**ufd-2 Ubiquitin conjugation factor E4 ufd-2, Caenorhabditis elegans [Q09349]**

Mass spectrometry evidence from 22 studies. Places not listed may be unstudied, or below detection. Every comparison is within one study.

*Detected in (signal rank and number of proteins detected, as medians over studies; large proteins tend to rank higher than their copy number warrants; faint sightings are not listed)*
- larva	no. 1000 of 3300 (1 study)
- dauer larva	no. 1100 of 3100 (1 study)
- whole animal	no. 1300 of 4700 (4 studies, 1000 to 2100)
- embryo	no. 920 of 1900 (1 study)
- L4 larva	no. 2200 of 6000 (1 study)
- whole organism	no. 2200 of 4500 (5 studies, 1800 to 3000)
- young adult	no. 2500 of 5200 (2 studies, 2300 to 2700)
- gravid adult	no. 2200 of 3400 (1 study)
- whole body	no. 3100 of 5200 (6 studies, 1900 to 3400)

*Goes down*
- soluble fraction of lysate from non-synchronized hsp-17 deletion Caenorhabditis elegans heated at 37 °C | added Sip1 vs no added chaperone | 1.6-fold (n=4)

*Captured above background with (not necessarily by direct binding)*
- GFP-Trap pull-downs from Caenorhabditis elegans | GCN-1 pull-down vs N2 control | 4.6-fold (n=3)
- antiserum co-immunoprecipitations from lysate of mixed-stage Caenorhabditis elegans worms | Sip1 pull-down vs pre-immune serum control, at 20 °C | quantified only in Sip1 20 °C (n=3)
- antiserum co-immunoprecipitations from lysate of mixed-stage Caenorhabditis elegans worms | Hsp16.2 pull-down vs pre-immune serum control, at 20 °C | quantified only in Hsp16.2 20 °C (n=3)